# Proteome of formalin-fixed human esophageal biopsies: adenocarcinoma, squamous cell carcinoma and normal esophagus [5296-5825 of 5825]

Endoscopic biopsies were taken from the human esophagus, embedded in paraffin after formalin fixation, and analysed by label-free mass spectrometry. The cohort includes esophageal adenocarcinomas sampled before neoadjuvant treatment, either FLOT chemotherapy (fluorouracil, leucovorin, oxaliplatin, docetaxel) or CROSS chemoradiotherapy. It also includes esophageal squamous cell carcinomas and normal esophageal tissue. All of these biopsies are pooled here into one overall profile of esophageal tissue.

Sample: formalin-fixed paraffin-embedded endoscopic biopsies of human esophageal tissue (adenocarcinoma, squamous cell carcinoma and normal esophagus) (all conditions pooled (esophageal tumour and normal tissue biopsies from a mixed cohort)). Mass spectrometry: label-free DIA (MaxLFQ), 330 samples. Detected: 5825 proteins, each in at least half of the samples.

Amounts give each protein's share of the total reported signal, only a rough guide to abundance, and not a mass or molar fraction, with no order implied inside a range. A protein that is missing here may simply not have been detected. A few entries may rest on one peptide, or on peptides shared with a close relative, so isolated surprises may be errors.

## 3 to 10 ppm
ABHD3 (Phospholipase ABHD3); ACVR1 (Activin receptor type-1); AFF4 (AF4/FMR2 family member 4); AGPAT3 (1-acyl-sn-glycerol-3-phosphate acyltransferase gamma); AKTIP (AKT-interacting protein); ANKRD44 (Serine/threonine-protein phosphatase 6 regulatory ankyrin repeat subunit B); ARHGAP21 (Rho GTPase-activating protein 21); ARHGAP8 (Rho GTPase-activating protein 8); ARHGEF18 (Rho guanine nucleotide exchange factor 18); ATG13 (Autophagy-related protein 13); ATP6V0A2 (V-type proton ATPase 116 kDa subunit a 2); ATR (Serine/threonine-protein kinase ATR); B3GNT9 (UDP-GlcNAc:betaGal beta-1,3-N-acetylglucosaminyltransferase 9); BABAM1 (BRISC and BRCA1-A complex member 1); BAG4 (BAG family molecular chaperone regulator 4); BCAS3 (BCAS3 microtubule associated cell migration factor); BECN1 (Beclin-1); BPHL (Serine hydrolase BPHL); BSPRY (B box and SPRY domain-containing protein); C6orf120 (UPF0669 protein C6orf120); CAPNS2 (Calpain small subunit 2).
CARD16 (Caspase recruitment domain-containing protein 16); CASC3 (Protein CASC3); CASKIN2 (Caskin-2); CASP10 (Caspase-10); CBLB (E3 ubiquitin-protein ligase CBL-B); CCDC97 (Coiled-coil domain-containing protein 97); CCNH (Cyclin-H); CD163 (Scavenger receptor cysteine-rich type 1 protein M130); CDCA5 (Sororin); CELSR2 (Cadherin EGF LAG seven-pass G-type receptor 2); CENPC (Centromere protein C); CEP131 (Centrosomal protein of 131 kDa); CGAS (Cyclic GMP-AMP synthase); CGREF1 (Cell growth regulator with EF hand domain protein 1); CLDND1 (Claudin domain-containing protein 1); CLIC2 (Chloride intracellular channel protein 2); CNNM4 (Metal transporter CNNM4); COQ8B (Atypical kinase COQ8B, mitochondrial); CPM (Carboxypeptidase M); CPN2 (Carboxypeptidase N subunit 2); CRYBG3 (Very large A-kinase anchor protein).
CTIF (CBP80/20-dependent translation initiation factor); CYP4F11 (Cytochrome P450 4F11); DCUN1D3 (DCN1-like protein 3); DDX55 (ATP-dependent RNA helicase DDX55); DHPS (Deoxyhypusine synthase); DNMT3A (DNA (cytosine-5)-methyltransferase 3A); DROSHA (Ribonuclease 3); EFCAB14 (EF-hand calcium-binding domain-containing protein 14); EIF2B2 (Translation initiation factor eIF2B subunit beta); EIF4ENIF1 (Eukaryotic translation initiation factor 4E transporter); ELMO2 (Engulfment and cell motility protein 2); ELP4 (Elongator complex protein 4); ENGASE (Cytosolic endo-beta-N-acetylglucosaminidase); ENOSF1 (Mitochondrial enolase superfamily member 1); ERCC3 (General transcription and DNA repair factor IIH helicase/translocase subunit XPB); ESD (S-formylglutathione hydrolase); EYA3 (Protein phosphatase EYA3); F7 (Coagulation factor VII); FAM89B (Leucine repeat adapter protein 25); FAS (Tumor necrosis factor receptor superfamily member 6); FAT1 (Protocadherin Fat 1).
FECH (Ferrochelatase, mitochondrial); FMNL3 (Formin-like protein 3); FOXP4 (Forkhead box protein P4); FUS (RNA-binding protein FUS); FXYD1 (Phospholemman); GASK1B (Golgi-associated kinase 1B); GATC (Glutamyl-tRNA(Gln) amidotransferase subunit C, mitochondrial); GGT7 (Glutathione hydrolase 7); GLMN (Glomulin); GLRX5 (Glutaredoxin-related protein 5, mitochondrial); GNA15 (Guanine nucleotide-binding protein subunit alpha-15); GOLPH3 (Golgi phosphoprotein 3); GPAT4 (Glycerol-3-phosphate acyltransferase 4); GPATCH11 (G patch domain-containing protein 11); GPATCH8 (G patch domain-containing protein 8); GPSM3 (G-protein-signaling modulator 3); GTPBP6 (Putative GTP-binding protein 6); HACL1 (2-hydroxyacyl-CoA lyase 1); HECA (Headcase protein homolog); HERC2 (E3 ubiquitin-protein ligase HERC2); HERPUD1 (Homocysteine-responsive endoplasmic reticulum-resident ubiquitin-like domain member 1 protein).
HLA-DMB (HLA class II histocompatibility antigen, DM beta chain); HOMER3 (Homer protein homolog 3); HSP90AA4P (Putative heat shock protein HSP 90-alpha A4); HSPA12A (Heat shock 70 kDa protein 12A); HYCC2 (Hyccin 2); HYPK (Huntingtin-interacting protein K); ICA1 (Islet cell autoantigen 1); ICOSLG (ICOS ligand); IDO1 (Indoleamine 2,3-dioxygenase 1); IFIH1 (Interferon-induced helicase C domain-containing protein 1); IFRD2 (Interferon-related developmental regulator 2); IGHMBP2 (DNA-binding protein SMUBP-2); IGLV4-69 (Immunoglobulin lambda variable 4-69); IGLV6-57 (Immunoglobulin lambda variable 6-57); IP6K1 (Inositol hexakisphosphate kinase 1); IRAG2 (Inositol 1,4,5-triphosphate receptor associated 2); IREB2 (Iron-responsive element-binding protein 2); ISY1 (Pre-mRNA-splicing factor ISY1 homolog); ITGAL (Integrin alpha-L); ITPR2 (Inositol 1,4,5-trisphosphate-gated calcium channel ITPR2); JMJD7 (Bifunctional peptidase and (3S)-lysyl hydroxylase JMJD7).
KCTD18 (BTB/POZ domain-containing protein KCTD18); KDELR2 (ER lumen protein-retaining receptor 2); KDM5C (Lysine-specific demethylase 5C); KIF16B (Kinesin-like protein KIF16B); KIF4A (Chromosome-associated kinesin KIF4A); KNOP1 (Lysine-rich nucleolar protein 1); LDB2/LDB1 (LIM domain-binding protein 2); LDLR (Low-density lipoprotein receptor); LNX1 (E3 ubiquitin-protein ligase LNX); LONP2 (Lon protease homolog 2, peroxisomal); LRRC41 (Leucine-rich repeat-containing protein 41); LTN1 (E3 ubiquitin-protein ligase listerin); LYPD3 (Ly6/PLAUR domain-containing protein 3); LZTFL1 (Leucine zipper transcription factor-like protein 1); MECOM (Histone-lysine N-methyltransferase MECOM); MED24 (Mediator of RNA polymerase II transcription subunit 24); MED4 (Mediator of RNA polymerase II transcription subunit 4); MIB1 (E3 ubiquitin-protein ligase MIB1); MICU2 (Calcium uptake protein 2, mitochondrial); MMP24OS (Protein MMP24OS); MPLKIP (M-phase-specific PLK1-interacting protein).
MPPE1 (Metallophosphoesterase 1); MRPL20 (Large ribosomal subunit protein bL20m); MRPS25 (Small ribosomal subunit protein mS25); MSH3 (DNA mismatch repair protein Msh3); MTHFR (Methylenetetrahydrofolate reductase (NADPH)); MTMR14 (Phosphatidylinositol-3,5-bisphosphate 3-phosphatase MTMR14); N4BP1 (NEDD4-binding protein 1); NAXE (NAD(P)H-hydrate epimerase); NBEAL1 (Neurobeachin-like protein 1); NFIA (Nuclear factor 1 A-type); NKAP (NF-kappa-B-activating protein); NOM1 (Nucleolar MIF4G domain-containing protein 1); NSMAF (Protein FAN); NSMCE4A (Non-structural maintenance of chromosomes element 4 homolog A); NT5DC1 (5'-nucleotidase domain-containing protein 1); OSBPL5 (Oxysterol-binding protein-related protein 5); P3H4 (Endoplasmic reticulum protein SC65); PALM3 (Paralemmin-3); PARS2 (Probable proline--tRNA ligase, mitochondrial); PARVB (Beta-parvin); PCDH7 (Protocadherin-7).
PDGFRA (Platelet-derived growth factor receptor alpha); PFKFB3 (6-phosphofructo-2-kinase/fructose-2,6-bisphosphatase 3); PGS1 (CDP-diacylglycerol--glycerol-3-phosphate 3-phosphatidyltransferase, mitochondrial); PHAX (Phosphorylated adapter RNA export protein); PHC3 (Polyhomeotic-like protein 3); PHF3 (PHD finger protein 3); PHLDA1 (Pleckstrin homology-like domain family A member 1); PHLDB2 (Pleckstrin homology-like domain family B member 2); PIK3CB (Phosphatidylinositol 4,5-bisphosphate 3-kinase catalytic subunit beta isoform); PLCB2 (1-phosphatidylinositol 4,5-bisphosphate phosphodiesterase beta-2); PLEKHF2 (Pleckstrin homology domain-containing family F member 2); POLR1E (DNA-directed RNA polymerase I subunit RPA49); POLR2F (DNA-directed RNA polymerases I, II, and III subunit RPABC2); POLR2M (DNA-directed RNA polymerase II subunit GRINL1A); POLR3B (DNA-directed RNA polymerase III subunit RPC2); POLRMT (DNA-directed RNA polymerase, mitochondrial); PPP1R1B (Protein phosphatase 1 regulatory subunit 1B); PPP2R5E (Serine/threonine-protein phosphatase 2A 56 kDa regulatory subunit epsilon isoform); PRH1 (Salivary acidic proline-rich phosphoprotein 1/2); PRMT3 (Protein arginine N-methyltransferase 3); PRPS2 (Ribose-phosphate pyrophosphokinase 2).
PRR15L (Proline-rich protein 15-like protein); PSEN2 (Presenilin-2); PSMG3 (Proteasome assembly chaperone 3); PTCD1 (Pentatricopeptide repeat-containing protein 1, mitochondrial); PTGR2 (Prostaglandin reductase 2); PYCR2 (Pyrroline-5-carboxylate reductase 2); RAB20 (Ras-related protein Rab-20); RABEP1 (Rab GTPase-binding effector protein 1); RABGAP1L (Rab GTPase-activating protein 1-like); RABGGTB (Geranylgeranyl transferase type-2 subunit beta); RALGAPA1 (Ral GTPase-activating protein subunit alpha-1); RANBP9 (Ran-binding protein 9); RBFOX2 (RNA binding protein fox-1 homolog 2); RBMXL1 (RNA binding motif protein, X-linked-like-1); RBP5 (Retinol-binding protein 5); RC3H1 (Roquin-1); REPIN1 (DNA-binding protein REPIN1); RFLNA (Refilin-A); RFX1 (MHC class II regulatory factor RFX1); RMND5A (E3 ubiquitin-protein transferase RMND5A); RNF25 (E3 ubiquitin-protein ligase RNF25).
RPAP1 (RNA polymerase II-associated protein 1); RPL29 (Large ribosomal subunit protein eL29); RPTOR (Regulatory-associated protein of mTOR); RTKN (Rhotekin); RUNX3 (Runt-related transcription factor 3); SDE2 (Splicing regulator SDE2); SDF2 (Stromal cell-derived factor 2); SERPINA5 (Plasma serine protease inhibitor); SETD1A (Histone-lysine N-methyltransferase SETD1A); SFSWAP (Splicing factor, suppressor of white-apricot homolog); SFT2D2 (Vesicle transport protein SFT2B); SGCE (Epsilon-sarcoglycan); SH3YL1 (SH3 domain-containing YSC84-like protein 1); SHPK (Sedoheptulokinase); SIDT2 (SID1 transmembrane family member 2); SIGLEC5 (Sialic acid-binding Ig-like lectin 5); SIN3B (Paired amphipathic helix protein Sin3b); SLC16A7 (Monocarboxylate transporter 2); SLC25A19 (Mitochondrial thiamine pyrophosphate carrier); SLC39A14 (Metal cation symporter ZIP14); SLC4A4 (Electrogenic sodium bicarbonate cotransporter 1).
SLC66A2 (Solute carrier family 66 member 2); SMIM7 (Small integral membrane protein 7); SMPD3 (Sphingomyelin phosphodiesterase 3); SNX30 (Sorting nexin-30); SOWAHC (Ankyrin repeat domain-containing protein SOWAHC); SP110 (Sp110 nuclear body protein); SPAG1 (Sperm-associated antigen 1); SPG11 (Spatacsin); SREK1 (Splicing regulatory glutamine/lysine-rich protein 1); SYF2 (Pre-mRNA-splicing factor SYF2); SYNJ2 (Synaptojanin-2); TBC1D24 (TBC1 domain family member 24); TEX2 (Testis-expressed protein 2); TLR3 (Toll-like receptor 3); TMC5 (Transmembrane channel-like protein 5); TMED8 (Protein TMED8); TMEM167B (Protein kish-B); TMEM186 (Transmembrane protein 186); TMEM209 (Transmembrane protein 209); TMEM51 (Transmembrane protein 51); TMEM65 (Transmembrane protein 65).
TMEM68 (DGAT1/2-independent enzyme synthesizing storage lipids); TMSB10 (Thymosin beta-10); TPRG1 (Tumor protein p63-regulated gene 1 protein); TPRKB (EKC/KEOPS complex subunit TPRKB); TRIM33 (E3 ubiquitin-protein ligase TRIM33); TRMT1L (tRNA (guanine(27)-N(2))-dimethyltransferase); TTC27 (Tetratricopeptide repeat protein 27); TTC28 (Tetratricopeptide repeat protein 28); TTI1 (TELO2-interacting protein 1 homolog); TUBGCP6 (Gamma-tubulin complex component 6); UBE2H (Ubiquitin-conjugating enzyme E2 H); UEVLD (Ubiquitin-conjugating enzyme E2 variant 3); ULBP2 (UL16-binding protein 2); USP32 (Ubiquitin carboxyl-terminal hydrolase 32); USP43 (Ubiquitin carboxyl-terminal hydrolase 43); VPS13D (Intermembrane lipid transfer protein VPS13D); VPS41 (Vacuolar protein sorting-associated protein 41 homolog); WDR41 (WD repeat-containing protein 41); WDR45B (WD repeat domain phosphoinositide-interacting protein 3); YEATS4 (YEATS domain-containing protein 4); YOD1 (Ubiquitin thioesterase OTU1).
ZFYVE19 (Abscission/NoCut checkpoint regulator); ZNF579 (Zinc finger protein 579); ZNF787 (Zinc finger protein 787); ZNF804A (Zinc finger protein 804A).

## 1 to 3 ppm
ACAD11 (Acyl-CoA dehydrogenase family member 11); ADAM8 (Disintegrin and metalloproteinase domain-containing protein 8); ADGRL2 (Adhesion G protein-coupled receptor L2); AFM (Afamin); AGTPBP1 (Cytosolic carboxypeptidase 1); AHSP (Alpha-hemoglobin-stabilizing protein); ALG3 (Dol-P-Man:Man(5)GlcNAc(2)-PP-Dol alpha-1,3-mannosyltransferase); AP4B1 (AP-4 complex subunit beta-1); AP4S1 (AP-4 complex subunit sigma-1); ARHGAP30 (Rho GTPase-activating protein 30); ARL2BP (ADP-ribosylation factor-like protein 2-binding protein); ARNT (Aryl hydrocarbon receptor nuclear translocator); ARSD (Arylsulfatase D); ATL1 (Atlastin-1); ATP5MF (ATP synthase F(0) complex subunit f, mitochondrial); B3GNT2 (N-acetyllactosaminide beta-1,3-N-acetylglucosaminyltransferase 2); BCAP29 (B-cell receptor-associated protein 29); BCL2L15 (Bcl-2-like protein 15); BCL9L (B-cell CLL/lymphoma 9-like protein); BET1 (BET1 homolog); BLTP3A (Bridge-like lipid transfer protein family member 3A); BRD7 (Bromodomain-containing protein 7); BSDC1 (BSD domain-containing protein 1); C16orf54 (Transmembrane protein C16orf54); C1GALT1C1 (C1GALT1-specific chaperone 1); C2orf72 (Uncharacterized protein C2orf72); CAMK1 (Calcium/calmodulin-dependent protein kinase type 1); CCDC88C (Protein Daple); CCDC9B (Coiled-coil domain-containing protein 9B); CCM2 (Cerebral cavernous malformations 2 protein).
CCNT1 (Cyclin-T1); CDC20 (Cell division cycle protein 20 homolog); CDH6 (Cadherin-6); CDKN1B (Cyclin-dependent kinase inhibitor 1B); CDYL (Chromodomain Y-like protein); CEBPB (CCAAT/enhancer-binding protein beta); CEP192 (Centrosomal protein of 192 kDa); CGNL1 (Cingulin-like protein 1); CIC (Protein capicua homolog); CIZ1 (Cip1-interacting zinc finger protein); CNBP (CCHC-type zinc finger nucleic acid binding protein); COBL (Protein cordon-bleu); CPEB4 (Cytoplasmic polyadenylation element-binding protein 4); CTBS (Di-N-acetylchitobiase); CTNNA2 (Catenin alpha-2); CUL9 (Cullin-9); CUTA (Protein CutA); CYP2C18 (Cytochrome P450 2C18); CYP2J2 (Cytochrome P450 2J2); DCAKD (Dephospho-CoA kinase domain-containing protein); DDA1 (DET1- and DDB1-associated protein 1); DHX33 (ATP-dependent RNA helicase DHX33); DHX37 (Probable ATP-dependent RNA helicase DHX37); DHX40 (Probable ATP-dependent RNA helicase DHX40); DHX58 (ATP-dependent RNA helicase DHX58); DMXL2 (DmX-like protein 2); DPP8 (Dipeptidyl peptidase 8); DVL2 (Segment polarity protein dishevelled homolog DVL-2); EIF4E2 (Eukaryotic translation initiation factor 4E type 2); ELL (RNA polymerase II elongation factor ELL).
ELOVL1 (Very long chain fatty acid elongase 1); ENPP4 (Bis(5'-adenosyl)-triphosphatase ENPP4); EPSTI1 (Epithelial-stromal interaction protein 1); ERCC1 (DNA excision repair protein ERCC-1); ERCC4 (DNA repair endonuclease XPF); EVI5 (Ecotropic viral integration site 5 protein homolog); EXOG (Nuclease EXOG, mitochondrial); EXT2 (Exostosin-2); F3 (Tissue factor); F8A1 (40-kDa huntingtin-associated protein); FAM111A (Serine protease FAM111A); FAM118B (Protein FAM118B); FAM241A (Uncharacterized protein FAM241A); FAM83F (Protein FAM83F); FASTKD1 (FAST kinase domain-containing protein 1, mitochondrial); FBXO21 (F-box only protein 21); FCF1 (rRNA-processing protein FCF1 homolog); FDX2 (Ferredoxin-2, mitochondrial); FGD3 (FYVE, RhoGEF and PH domain-containing protein 3); FHIP2B (FHF complex subunit HOOK-interacting protein 2B); FILIP1 (Filamin-A-interacting protein 1); FLG2 (Filaggrin-2); FMNL2 (Formin-like protein 2); FSTL1 (Follistatin-related protein 1); FURIN (Furin); GALK2 (N-acetylgalactosamine kinase); GAS2L1 (GAS2-like protein 1); GBP4 (Guanylate-binding protein 4); GBP5 (Guanylate-binding protein 5); GDE1 (Glycerophosphodiester phosphodiesterase 1).
GFER (FAD-linked sulfhydryl oxidase ALR); GGA2 (ADP-ribosylation factor-binding protein GGA2); GNB1L (Guanine nucleotide-binding protein subunit beta-like protein 1); GOLT1B (Vesicle transport protein GOT1B); GON4L/YY1AP1 (GON-4-like protein); GPAM (Glycerol-3-phosphate acyltransferase 1, mitochondrial); GPCPD1 (Glycerophosphocholine phosphodiesterase GPCPD1); GPN1 (GPN-loop GTPase 1); HACD2 (Very-long-chain (3R)-3-hydroxyacyl-CoA dehydratase 2); HCFC2 (Host cell factor 2); HELLS (Lymphoid-specific helicase); HOMER1 (Homer protein homolog 1); HOOK2 (Protein Hook homolog 2); HPF1 (Histone PARylation factor 1); HPS3 (BLOC-2 complex member HPS3); HSCB (Iron-sulfur cluster co-chaperone protein HscB); IDI1 (Isopentenyl-diphosphate Delta-isomerase 1); INTS12 (Integrator complex subunit 12); IRF7 (Interferon regulatory factor 7); ITFG1 (T-cell immunomodulatory protein); KALRN (Kalirin); KAT7 (Histone acetyltransferase KAT7); KDM6A (Lysine-specific demethylase 6A); KHDC4 (KH homology domain-containing protein 4); KIAA0930 (Uncharacterized protein KIAA0930); KIFAP3 (Kinesin-associated protein 3); KITLG (Kit ligand); KLHL22 (Kelch-like protein 22); KTI12 (Protein KTI12 homolog); LAGE3 (EKC/KEOPS complex subunit LAGE3).
LMBRD1 (Lysosomal cobalamin transport escort protein LMBD1); LMF1 (Lipase maturation factor 1); LRCH4 (Leucine-rich repeat and calponin homology domain-containing protein 4); LRRC8C (Volume-regulated anion channel subunit LRRC8C); LSAMP (Limbic system-associated membrane protein); LTBR (Tumor necrosis factor receptor superfamily member 3); MAGI1 (Membrane-associated guanylate kinase, WW and PDZ domain-containing protein 1); MANBAL (Protein MANBAL); MCRIP2 (MAPK regulated corepressor interacting protein 2); MED12 (Mediator of RNA polymerase II transcription subunit 12); MED21 (Mediator of RNA polymerase II transcription subunit 21); MED30 (Mediator of RNA polymerase II transcription subunit 30); MEN1 (Menin); MORF4L1 (Mortality factor 4-like protein 1); MPHOSPH6 (M-phase phosphoprotein 6); MSL1 (Male-specific lethal 1 homolog); MSLN (Mesothelin); MTA3 (Metastasis-associated protein MTA3); NBR1 (Next to BRCA1 gene 1 protein); NCAPG2 (Condensin-2 complex subunit G2); NCOA7 (Nuclear receptor coactivator 7); NDUFAF4 (NADH dehydrogenase [ubiquinone] 1 alpha subcomplex assembly factor 4); NDUFB7 (NADH dehydrogenase [ubiquinone] 1 beta subcomplex subunit 7); NFXL1 (NF-X1-type zinc finger protein NFXL1); NOTCH2 (Neurogenic locus notch homolog protein 2); NRIP2 (Nuclear receptor-interacting protein 2); OSGEPL1 (tRNA N6-adenosine threonylcarbamoyltransferase, mitochondrial); OTUD1 (OTU domain-containing protein 1); OTUD7B (OTU domain-containing protein 7B); OXSM (3-oxoacyl-[acyl-carrier-protein] synthase, mitochondrial).
PACS2 (Phosphofurin acidic cluster sorting protein 2); PAN2 (PAN2-PAN3 deadenylation complex catalytic subunit PAN2); PDLIM3 (PDZ and LIM domain protein 3); PDPN (Podoplanin); PDSS2 (All trans-polyprenyl-diphosphate synthase PDSS2); PEX16 (Peroxisomal membrane protein PEX16); PHF14 (PHD finger protein 14); PHF23 (PHD finger protein 23); PHLDA3 (Pleckstrin homology-like domain family A member 3); PICK1 (PRKCA-binding protein); PKLR (Pyruvate kinase PKLR); PLD2 (Phospholipase D2); PLEK2 (Pleckstrin-2); POGK (Pogo transposable element with KRAB domain); POGLUT2 (Protein O-glucosyltransferase 2); PPIP5K1 (Inositol hexakisphosphate and diphosphoinositol-pentakisphosphate kinase 1); PPP1R11 (E3 ubiquitin-protein ligase PPP1R11); PPP1R14A (Protein phosphatase 1 regulatory subunit 14A); PRCC (Proline-rich protein PRCC); PRDM13 (PR domain zinc finger protein 13); PRIM1 (DNA primase small subunit); PRR12 (Proline-rich protein 12); PRR14 (Proline-rich protein 14); PTPRS (Receptor-type tyrosine-protein phosphatase S); RAPH1 (Ras-associated and pleckstrin homology domains-containing protein 1); RARRES2 (Retinoic acid receptor responder protein 2); RBSN (Rabenosyn-5); REEP5 (Receptor expression-enhancing protein 5); RFC1 (Replication factor C subunit 1); RIN3 (Ras and Rab interactor 3).
RIPK4 (Receptor-interacting serine/threonine-protein kinase 4); ROBO1 (Roundabout homolog 1); RPL37A (Large ribosomal subunit protein eL43); RRP15 (RRP15-like protein); RSBN1 (Lysine-specific demethylase 9); RTL8C (Retrotransposon Gag-like protein 8C); S100B (Protein S100-B); SAMD4B (Protein Smaug homolog 2); SEMA3B (Semaphorin-3B); SERINC1 (Serine incorporator 1); SGF29 (SAGA-associated factor 29); SGPP1 (Sphingosine-1-phosphate phosphatase 1); SIGLEC1 (Sialoadhesin); SLC12A6 (Solute carrier family 12 member 6); SLC25A17 (Peroxisomal membrane protein PMP34); SLC25A6 (ADP/ATP translocase 3); SLC35F6 (Solute carrier family 35 member F6); SLC39A10 (Zinc transporter ZIP10); SLC41A3 (Solute carrier family 41 member 3); SLURP2 (Secreted Ly-6/uPAR domain-containing protein 2); SMAP (Small acidic protein); SMARCAD1 (SWI/SNF-related matrix-associated actin-dependent regulator of chromatin subfamily A containing DEAD/H box 1); SMC5 (Structural maintenance of chromosomes protein 5); SMG9 (Nonsense-mediated mRNA decay factor SMG9); SMIM12 (Small integral membrane protein 12); SNX32 (Sorting nexin-32); SNX33 (Sorting nexin-33); SP3 (Transcription factor Sp3); STARD5 (StAR-related lipid transfer protein 5); STEEP1 (STING ER exit protein).
STK17A (Serine/threonine-protein kinase 17A); STK17B (Serine/threonine-protein kinase 17B); STN1 (CST complex subunit STN1); TACC3 (Transforming acidic coiled-coil-containing protein 3); TAF7 (Transcription initiation factor TFIID subunit 7); TAOK2 (Serine/threonine-protein kinase TAO2); TBC1D8 (TBC1 domain family member 8); TCEAL4 (Transcription elongation factor A protein-like 4); TDRKH (Tudor and KH domain-containing protein); THADA (tRNA (32-2'-O)-methyltransferase regulator THADA); THG1L (Probable tRNA(His) guanylyltransferase); TJAP1 (Tight junction-associated protein 1); TLK1 (Serine/threonine-protein kinase tousled-like 1); TMEM128 (Transmembrane protein 128); TMEM161A (Transmembrane protein 161A); TMEM256 (Transmembrane protein 256); TNIP1 (TNFAIP3-interacting protein 1); TNRC6B (Trinucleotide repeat-containing gene 6B protein); TRIM24 (Transcription intermediary factor 1-alpha); TRIM41 (E3 ubiquitin-protein ligase TRIM41); TRIO (Triple functional domain protein); TTC19 (Tetratricopeptide repeat protein 19, mitochondrial); UBR3 (E3 ubiquitin-protein ligase UBR3); VPS26C (Vacuolar protein sorting-associated protein 26C); WDFY3 (WD repeat and FYVE domain-containing protein 3); WDFY4 (WD repeat- and FYVE domain-containing protein 4); WDHD1 (WD repeat and HMG-box DNA-binding protein 1); WDR59 (GATOR2 complex protein WDR59); WIPI1 (WD repeat domain phosphoinositide-interacting protein 1); ZBTB7A (Zinc finger and BTB domain-containing protein 7A).
ZCRB1 (Zinc finger CCHC-type and RNA-binding motif-containing protein 1); ZDHHC3 (Palmitoyltransferase ZDHHC3); ZFAND6 (AN1-type zinc finger protein 6); ZFPM1 (Zinc finger protein ZFPM1); ZNF316 (Zinc finger protein 316); ZNF511 (Zinc finger protein 511); ZNF592 (Zinc finger protein 592).

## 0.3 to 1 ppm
BICRA (BRD4-interacting chromatin-remodeling complex-associated protein); BNIP3L (BCL2/adenovirus E1B 19 kDa protein-interacting protein 3-like); BUD23 (18S rRNA (guanine-N(7))-methyltransferase); CHTF18 (Chromosome transmission fidelity protein 18 homolog); CLEC16A (Protein CLEC16A); COX14 (Cytochrome c oxidase assembly protein COX14); DNAJC17 (DnaJ homolog subfamily C member 17); DOLPP1 (Dolichyldiphosphatase 1); ENTPD4 (Ectonucleoside triphosphate diphosphohydrolase 4); FBXO6 (F-box only protein 6); FCHSD1 (F-BAR and double SH3 domains protein 1); GAS7 (Growth arrest-specific protein 7); H2AX (Histone H2AX); HEATR6 (HEAT repeat-containing protein 6); KMT2A (Histone-lysine N-methyltransferase 2A); MBOAT1 (Membrane-bound glycerophospholipid O-acyltransferase 1); MFAP5 (Microfibrillar-associated protein 5); MIF4GD (MIF4G domain-containing protein); NAA40 (N-alpha-acetyltransferase 40); PWWP2A (PWWP domain-containing protein 2A); RAPGEFL1 (Rap guanine nucleotide exchange factor-like 1); RRP36 (Ribosomal RNA processing protein 36 homolog); SLCO2A1 (Solute carrier organic anion transporter family member 2A1); TM4SF1 (Transmembrane 4 L6 family member 1).
TMEM164 (Transmembrane protein 164); TNRC6A (Trinucleotide repeat-containing gene 6A protein); TSPYL5 (Testis-specific Y-encoded-like protein 5).